== OsJ_36633 – Mitochondrial import inner membrane translocase subunit Tim21, Oryza sativa [B9GDX7] ==

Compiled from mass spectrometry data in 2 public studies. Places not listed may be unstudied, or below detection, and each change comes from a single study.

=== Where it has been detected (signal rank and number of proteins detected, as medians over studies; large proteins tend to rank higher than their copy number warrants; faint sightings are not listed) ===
• leaf [no. 3400 of 7700 (2 studies, 3000 to 3800)]
• seed [no. 4100 of 6000 (1 study)]

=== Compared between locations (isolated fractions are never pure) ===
• Oryza sativa; seed vs leaf: 1.9× lower (n=3)